Negative-ion metabolite profile of human buffy-coat platelet concentrates after 2 days at room temperature

Buffy-coat platelet concentrates suspended in donor plasma were pooled, split into equal units, and one unit was kept at 22 °C with constant agitation, the standard blood-bank storage condition. A small volume of the whole concentrate, platelets together with their suspending plasma, was extracted in cold methanol, acetonitrile and water. The extract was analysed by reversed-phase liquid chromatography with high-resolution mass spectrometry in negative-ion mode, which favours acids such as organic acids, fatty acids and phosphorylated metabolites.

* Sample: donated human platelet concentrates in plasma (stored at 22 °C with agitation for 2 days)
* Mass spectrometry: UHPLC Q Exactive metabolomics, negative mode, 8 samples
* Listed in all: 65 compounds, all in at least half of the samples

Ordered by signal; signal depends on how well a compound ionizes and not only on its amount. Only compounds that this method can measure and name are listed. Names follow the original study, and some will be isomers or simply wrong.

Lactic acid or 2-Phosphoglyceric acid or 3-Phosphoglyceric acid; Palmitic acid; FA 18:1; Phosphate; Glucose; Linoleic acid; Stearic acid; Dehydroascorbic acid; Pyruvic acid; FA 16:1; Myristic acid; Uric acid; Taurine; FA 18:3; Lauric acid; Pyrophosphate; Ascorbic acid.
2-Methyleneglutaric acid; 2-Hydroxyglutaric acid or Citramalic acid; Pelargonic acid; Capric acid; Caprylic acid; FA 14:1; Succinic acid; Docosahexaenoic acid; FA 20:4; Malic acid; Nicotinic acid mononucleotide; Ribose; Glucose 6-phosphate; Oxalosuccinic acid; Heptanoic acid; 2-Oxoglutaric acid; ATP.
ADP; Caproic acid; Butyric acid; Rhamnose; Oxaloacetic acid; Mannitol; 5,6-Dihydrothymine; EPA; Ribose 1-phosphate; AMP; UDP; Glucono-1,5-lactone; Dihomo-gamma-linolenic acid; GDP; Docosapentaenoic acid; Fumaric acid; 10-Hydroxydecanoic acid.
Dodecanedioic acid; Inosine; Indole; Maltose; N-Acetylneuraminic acid; Sedoheptulose 7-phosphate; N-Succinyl-glutamate 5-semialdehyde; Thymidine; Arabitol; UMP; UDP-N-acetylglucosamine; Glyceraldehyde 3-phosphate or Dihydroxyacetone phosphate; Pyridoxamine 5'-phosphate; Sphinganine 1-phosphate.

Free long-chain fatty acids (palmitic, stearic, linoleic and FA 18:1) and the lactate signal rank near the top, as expected for a material that is mostly plasma. Because the extract contains the suspending plasma, many signals reflect plasma rather than the platelets themselves. The lactate entry cannot be told apart from 2- and 3-phosphoglycerate by mass alone.